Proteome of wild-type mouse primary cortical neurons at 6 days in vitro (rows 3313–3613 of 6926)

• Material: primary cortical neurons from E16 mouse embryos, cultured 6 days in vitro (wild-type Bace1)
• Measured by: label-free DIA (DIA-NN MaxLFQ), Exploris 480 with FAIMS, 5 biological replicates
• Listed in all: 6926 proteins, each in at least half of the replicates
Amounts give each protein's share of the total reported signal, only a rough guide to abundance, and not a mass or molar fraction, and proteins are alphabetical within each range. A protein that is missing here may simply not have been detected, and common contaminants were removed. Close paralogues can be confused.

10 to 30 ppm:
2310061I04Rik (RIKEN cDNA 2310061I04 gene); 2410002F23Rik (RIKEN cDNA 2410002F23 gene); Abcf3 (ATP-binding cassette sub-family F member 3); Abhd16a (Phosphatidylserine lipase ABHD16A); Acbd5 (Acyl-CoA-binding domain-containing protein 5); Acsf3 (Malonate--CoA ligase ACSF3, mitochondrial); Ada (Adenosine deaminase); Adgrg1 (Adhesion G-protein coupled receptor G1); Adgrl2 (Adhesion G protein-coupled receptor L2); Adprs (ADP-ribosylhydrolase ARH3); Afg2a (ATPase family gene 2 protein homolog A); Aftph (Aftiphilin); Agap2 (Arf-GAP with GTPase, ANK repeat and PH domain-containing protein 2); Agpat5 (1-acyl-sn-glycerol-3-phosphate acyltransferase epsilon); Aif1l (Allograft inflammatory factor 1-like); Akap8 (A-kinase anchor protein 8); Akr1c14 (3-alpha-hydroxysteroid dehydrogenase type 1); Ankrd46 (Ankyrin repeat domain-containing protein 46); Anks1a (Ankyrin repeat and SAM domain-containing protein 1A); Anxa4 (Annexin A4); Ap1s1 (AP-1 complex subunit sigma-1A); Ap1s2 (AP-1 complex subunit sigma-2); Appl2 (DCC-interacting protein 13-beta); Aprt (Adenine phosphoribosyltransferase); Arfgef2 (Brefeldin A-inhibited guanine nucleotide-exchange protein 2); Arl10 (ADP-ribosylation factor-like protein 10); Arl6 (ADP-ribosylation factor-like protein 6); Armcx3 (Armadillo repeat-containing X-linked protein 3).
Arpp21 (cAMP-regulated phosphoprotein 21); Asl (Argininosuccinate lyase); Asph (Aspartyl/asparaginyl beta-hydroxylase); Atrn (Attractin); Atxn1 (Ataxin-1); Bcap29 (B-cell receptor-associated protein 29); Bcl11a (BCL11 transcription factor A); Borcs5 (BLOC-1-related complex subunit 5); Btaf1 (B-TFIID TATA-box-binding protein-associated factor 1); Camk2g (Calcium/calmodulin-dependent protein kinase type II subunit gamma); Capn5 (Calpain-5); Cbfb (Core-binding factor subunit beta); Ccdc51 (Mitochondrial potassium channel); Ccdc93 (Coiled-coil domain-containing protein 93); Cd2ap (CD2-associated protein); Cd2bp2 (CD2 antigen cytoplasmic tail-binding protein 2); Cdc26 (Anaphase-promoting complex subunit CDC26); Cdc73 (Parafibromin); Cdk1 (Cyclin-dependent kinase 1); Cdk11b (Cyclin-dependent kinase 11B); Cggbp1 (CGG triplet repeat-binding protein 1); Champ1 (Chromosome alignment-maintaining phosphoprotein 1); Clcc1 (Chloride channel CLIC-like protein 1); Cnot11 (CCR4-NOT transcription complex subunit 11); Cntn2 (Contactin-2); Cog5 (Conserved oligomeric Golgi complex subunit 5); Col1a1 (Collagen alpha-1(I) chain); Coprs (Coordinator of PRMT5 and differentiation stimulator).
Coq7 (NADPH-dependent 3-demethoxyubiquinone 3-hydroxylase, mitochondrial); Cox5a (Cytochrome c oxidase subunit 5A, mitochondrial); Cpsf2 (Cleavage and polyadenylation specificity factor subunit 2); Crnkl1 (Crooked neck-like protein 1); Cttnbp2 (Cortactin-binding protein 2); Dcaf7 (DDB1- and CUL4-associated factor 7); Dcun1d2/Dcun1d1 (DCN1-like protein 2); Dgke (Diacylglycerol kinase epsilon); Dhx30 (ATP-dependent RNA helicase DHX30); Dlgap3 (Disks large-associated protein 3); Dmwd (Dystrophia myotonica WD repeat-containing protein); Dnajb4 (DnaJ homolog subfamily B member 4); Dnajc10 (DnaJ homolog subfamily C member 10); Dynlt1 (Dynein light chain Tctex-type 1); Egfr (Epidermal growth factor receptor); Elapor2 (Endosome/lysosome-associated apoptosis and autophagy regulator family member 2); Elp4 (Elongator complex protein 4); Elp5 (Elongator complex protein 5); Enc1 (Ectoderm-neural cortex protein 1); Erbb4 (Receptor tyrosine-protein kinase erbB-4); Ergic2 (Endoplasmic reticulum-Golgi intermediate compartment protein 2); Exosc9 (Exosome complex component RRP45); Fam98a (Protein FAM98A); Fbxl18 (F-box and leucine-rich repeat protein 18); Fbxl19 (F-box/LRR-repeat protein 19); Fbxw9 (F-box and WD-40 domain protein 9); Fdxr (NADPH:adrenodoxin oxidoreductase, mitochondrial); Fez1 (Fasciculation and elongation protein zeta-1).
Fhip1b (FHF complex subunit HOOK-interacting protein 1B); Fip1l1 (Pre-mRNA 3'-end-processing factor FIP1); Fnbp1 (Formin-binding protein 1); Fxr1 (RNA-binding protein FXR1); Gabarapl1 (Gamma-aminobutyric acid receptor-associated protein-like 1); Galc (Galactocerebrosidase); Gbe1 (1,4-alpha-glucan-branching enzyme); Gja1 (Gap junction alpha-1 protein); Gnpat (Dihydroxyacetone phosphate acyltransferase); Golga5 (Golgin subfamily A member 5); GOLGA7B (Golgin subfamily A member 7B); Gopc (Golgi-associated PDZ and coiled-coil motif-containing protein); Gpatch11 (G patch domain-containing protein 11); Gpx7 (Glutathione peroxidase 7); Gramd1a (Protein Aster-A); Grsf1 (G-rich sequence factor 1); Gsdme (Gasdermin-E); Gtf2h4 (General transcription factor IIH subunit 4); Hacd2 (Very-long-chain (3R)-3-hydroxyacyl-CoA dehydratase 2); Hars2 (Histidine--tRNA ligase, mitochondrial); Hdac1 (Histone deacetylase 1); Hdac4 (Histone deacetylase 4); Hddc2 (5'-deoxynucleotidase HDDC2); Heatr5b (HEAT repeat-containing protein 5B); Hecw1 (E3 ubiquitin-protein ligase HECW1); Hexa (Beta-hexosaminidase subunit alpha); Hgh1 (Protein HGH1 homolog); Ica1 (Islet cell autoantigen 1).
Igfbp2 (Insulin-like growth factor-binding protein 2); Ip6k1 (Inositol hexakisphosphate kinase 1); Iqgap2 (Ras GTPase-activating-like protein IQGAP2); Irf2bp1 (Interferon regulatory factor 2-binding protein 1); Isca2 (Iron-sulfur cluster assembly 2 homolog, mitochondrial); Kcnma1 (Calcium-activated potassium channel subunit alpha-1); Kdm3b (Lysine-specific demethylase 3B); Lemd3 (Inner nuclear membrane protein Man1); Limd2 (LIM domain-containing protein 2); Lrch2 (Leucine-rich repeat and calponin homology domain-containing protein 2); Lrrfip2 (Leucine-rich repeat flightless-interacting protein 2); Ltn1 (E3 ubiquitin-protein ligase listerin); Macrod2 (ADP-ribose glycohydrolase MACROD2); Mad2l1 (Mitotic spindle assembly checkpoint protein MAD2A); Mcee (Methylmalonyl-CoA epimerase, mitochondrial); Mcm6 (DNA replication licensing factor MCM6); Mettl13 (eEF1A lysine and N-terminal methyltransferase); Mettl7a1 (Methyltransferase-like 7A3); Mettl9 (Protein-L-histidine N-pros-methyltransferase); Miga2 (Mitoguardin 2); Mindy2 (Ubiquitin carboxyl-terminal hydrolase MINDY-2); Mmaa (Methylmalonic aciduria type A homolog, mitochondrial); Mpv17 (Mitochondrial inner membrane protein Mpv17); Mrpl19 (Large ribosomal subunit protein bL19m); Mrpl27 (Large ribosomal subunit protein bL27m); Mrpl3 (Large ribosomal subunit protein uL3m); Mrpl39 (Large ribosomal subunit protein mL39); Mrpl58 (Large ribosomal subunit protein mL62).
Mrps5 (Small ribosomal subunit protein uS5m); Msh2 (DNA mismatch repair protein Msh2); Msh6 (DNA mismatch repair protein Msh6); Msi1 (RNA-binding protein Musashi homolog 1); Msra (Mitochondrial peptide methionine sulfoxide reductase); Mtatp8 (ATP synthase F(0) complex subunit 8); Mtcl1/Mtcl3 (Microtubule cross-linking factor 1); Mtss2 (Protein MTSS 2); Nck2 (Cytoplasmic protein NCK2); Ndufab1 (Acyl carrier protein, mitochondrial); Ndufaf1 (Complex I intermediate-associated protein 30, mitochondrial); Nit1 (Deaminated glutathione amidase); Nkrf (NF-kappa-B-repressing factor); Nme7 (Nucleoside diphosphate kinase homolog 7); Nrxn3 (Neurexin-3); Nufip2 (FMR1-interacting protein NUFIP2); Nup188 (Nucleoporin NUP188); Nup88 (Nuclear pore complex protein Nup88); Nxf1 (Nuclear RNA export factor 1); Nxn (Nucleoredoxin); Omg (Oligodendrocyte-myelin glycoprotein); Otud6b (Deubiquitinase OTUD6B); Pacsin2 (Protein kinase C and casein kinase substrate in neurons protein 2); Pak5 (Serine/threonine-protein kinase PAK 5); Pakap (PALM2-AKAP2 fusion protein); Palm3 (Paralemmin-3); Parn (Poly(A)-specific ribonuclease PARN); Pcdh7 (Protocadherin 7).
Pcdhgc3 (Protocadherin gamma C3); Pck2 (Phosphoenolpyruvate carboxykinase [GTP], mitochondrial); Pclo (Protein piccolo); Pde10a (cAMP and cAMP-inhibited cGMP 3',5'-cyclic phosphodiesterase 10A); Pde2a (cGMP-dependent 3',5'-cyclic phosphodiesterase); Pdlim1 (PDZ and LIM domain protein 1); Pdpk1 (3-phosphoinositide-dependent protein kinase 1); Pex11b (Peroxisomal membrane protein 11B); Pex39 (Peroxisomal biogenesis factor 39); Pi4k2a (Phosphatidylinositol 4-kinase type 2-alpha); Piezo2 (Piezo-type mechanosensitive ion channel component 2); Pik3r1 (Phosphatidylinositol 3-kinase regulatory subunit alpha); Pin4 (Peptidyl-prolyl cis-trans isomerase NIMA-interacting 4); Pitpnm2 (Membrane-associated phosphatidylinositol transfer protein 2); Plat (Tissue-type plasminogen activator); Plcxd3 (PI-PLC X domain-containing protein 3); Plxnb1 (Plexin-B1); Pnn (Pinin); Pnpo (Pyridoxine-5'-phosphate oxidase); Polr2g (DNA-directed RNA polymerase II subunit RPB7); Ppig (Peptidyl-prolyl cis-trans isomerase G); Ppil2 (RING-type E3 ubiquitin-protein ligase PPIL2); Ppip5k2 (Inositol hexakisphosphate and diphosphoinositol-pentakisphosphate kinase 2); Psmf1 (Proteasome inhibitor PI31 subunit); Psmg3 (Proteasome assembly chaperone 3); Ptpn12 (Tyrosine-protein phosphatase non-receptor type 12); Ptpn9 (Tyrosine-protein phosphatase non-receptor type 9); Pus7 (Pseudouridylate synthase 7 homolog).
Pwp1 (Periodic tryptophan protein 1 homolog); Q91V76 (Ester hydrolase C11orf54 homolog); Q9D9H8 (Mitochondrial protein C2orf69 homolog); Rab11fip5 (Rab11 family-interacting protein 5); Rab24 (Ras-related protein Rab-24); Rabgap1l (Rab GTPase-activating protein 1-like); Rad21 (Double-strand-break repair protein rad21 homolog); Ralgapa1 (Ral GTPase-activating protein subunit alpha-1); Ramac (RNA guanine-N7 methyltransferase activating subunit); Ranbp9 (Ran-binding protein 9); Rapgef2 (Rap guanine nucleotide exchange factor 2); Rasgrp2 (RAS guanyl-releasing protein 2); Rbbp5 (Retinoblastoma-binding protein 5); Rbm27 (RNA-binding protein 27); Rela (Transcription factor p65); Rgs7 (Regulator of G-protein signaling 7); Riok3 (Serine/threonine-protein kinase RIO3); Rnaseh2a (Ribonuclease H2 subunit A); Rnf157/Mgrn1 (E3 ubiquitin ligase Rnf157); Rnf40 (E3 ubiquitin-protein ligase BRE1B); Rnft2 (RING finger and transmembrane domain-containing protein 2); Rph3a (Rabphilin-3A); Rsrc2 (Arginine/serine-rich coiled-coil protein 2); Rtn4ip1 (NAD(P)H oxidoreductase RTN4IP1, mitochondrial); Rtn4rl2 (Reticulon-4 receptor-like 2); Saal1 (Protein SAAL1); Samd8 (Sphingomyelin synthase-related protein 1); Sap130 (Histone deacetylase complex subunit SAP130).
Sbf1 (Myotubularin-related protein 5); Scrn2 (Secernin-2); Scyl1 (N-terminal kinase-like protein); Septin10 (Septin-10); Serpini1 (Neuroserpin); Shc3 (SHC-transforming protein 3); Shmt1 (Serine hydroxymethyltransferase, cytosolic); Sipa1l2 (Signal-induced proliferation-associated 1-like protein 2); Slain2 (SLAIN motif-containing protein 2); Slc11a2 (Natural resistance-associated macrophage protein 2); Slc12a9 (Solute carrier family 12 member 9); Slc25a46 (Mitochondrial outer membrane protein SLC25A46); Smad1/Smad5 (Mothers against decapentaplegic homolog 1); Smc2 (Structural maintenance of chromosomes protein 2); Smc4 (Structural maintenance of chromosomes protein 4); Smg1 (Serine/threonine-protein kinase SMG1); Smndc1 (Survival of motor neuron-related-splicing factor 30); Smpd4 (Sphingomyelin phosphodiesterase 4); Smyd3 (Histone-lysine N-methyltransferase SMYD3); Son (Protein SON); Sos2/Sos1 (Son of sevenless homolog 2); Srpra (Signal recognition particle receptor subunit alpha); Srsf10 (Serine/arginine-rich splicing factor 10); Stat3 (Signal transducer and activator of transcription 3); Stau1 (Double-stranded RNA-binding protein Staufen homolog 1); Stx6 (Syntaxin-6); Syap1 (Synapse-associated protein 1); Syne2 (Nesprin-2).
Szrd1 (SUZ RNA-binding domain-containing); Tbr1 (T-box brain protein 1); Tfip11 (Tuftelin-interacting protein 11); Tle3 (Transducin-like enhancer protein 3); Tmem120a (Transmembrane protein 120A); Tmem214 (Transmembrane protein 214); Tnks1bp1 (182 kDa tankyrase-1-binding protein); Tns3 (Tensin-3); Tomm22 (Mitochondrial import receptor subunit TOM22 homolog); Tprg1l (Tumor protein p63-regulated gene 1-like protein); Trafd1 (TRAF-type zinc finger domain-containing protein 1); Trappc10 (Trafficking protein particle complex subunit 10); Trappc12 (Trafficking protein particle complex subunit 12); Trappc5 (Trafficking protein particle complex subunit 5); Trappc8 (Trafficking protein particle complex 8); Trim24 (Transcription intermediary factor 1-alpha); Trmt2a (tRNA (uracil-5-)-methyltransferase homolog A); Tsc2 (Tuberin); Tsc22d2 (TSC22 domain family protein 2); Ttc19 (Tetratricopeptide repeat protein 19, mitochondrial); Ttc5 (Tetratricopeptide repeat protein 5); Ttyh1 (Protein tweety homolog 1); Tubgcp3 (Gamma-tubulin complex component 3); Tubgcp4 (Gamma-tubulin complex component 4); Tvp23b (Golgi apparatus membrane protein TVP23 homolog B); Ubac1 (Ubiquitin-associated domain-containing protein 1); Ube2q1/Ube2q2 (Ubiquitin-conjugating enzyme E2 Q1); Ubqln1 (Ubiquilin-1).
Ufl1 (E3 UFM1-protein ligase 1); Ugdh (UDP-glucose 6-dehydrogenase); Usp15 (Ubiquitin carboxyl-terminal hydrolase 15); Vash1 (Tubulinyl-Tyr carboxypeptidase 1); Vipas39 (Spermatogenesis-defective protein 39 homolog); Vldlr (Very low-density lipoprotein receptor); Vma12 (Vacuolar ATPase assembly protein VMA12); Vps35l (VPS35 endosomal protein-sorting factor-like); Vps39 (Vam6/Vps39-like protein); Vps8 (Vacuolar protein sorting-associated protein 8 homolog); Vwa8 (von Willebrand factor A domain-containing protein 8); Wasf2 (Actin-binding protein WASF2); Wdr43 (WD repeat-containing protein 43); Wnk2 (Serine/threonine-protein kinase WNK2); Wrnip1 (ATPase WRNIP1); Ylpm1 (YLP motif-containing protein 1); Zfp512b (Zinc finger protein 512B); Zmat2 (Zinc finger matrin-type protein 2); Zpr1 (Zinc finger protein ZPR1); Zyg11b (Protein zyg-11 homolog B); Zyx (Zyxin).